Title: Uncharacterized protein (PF3D7_1448300), Plasmodium falciparum [Q8IKZ0]

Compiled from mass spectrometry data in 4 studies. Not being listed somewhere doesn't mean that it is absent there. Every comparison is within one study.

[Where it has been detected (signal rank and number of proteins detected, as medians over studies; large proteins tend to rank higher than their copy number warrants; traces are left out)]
gametocytes — no. 2100 of 4300 (1 study)
cultured cells — no. 2200 of 3800 (2 studies, 1700 to 2600)
asexual blood stage (Plasmodium falciparum with Homo sapiens) — no. 3800 of 5900 (1 study)

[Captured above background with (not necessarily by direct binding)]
PF3D7_1451200-GFP pull-down vs control beads — GFP-trap pull-downs from nuclear extract of mixed-stage asexual Plasmodium falciparum 3D7 parasites — 2.8x (n=4)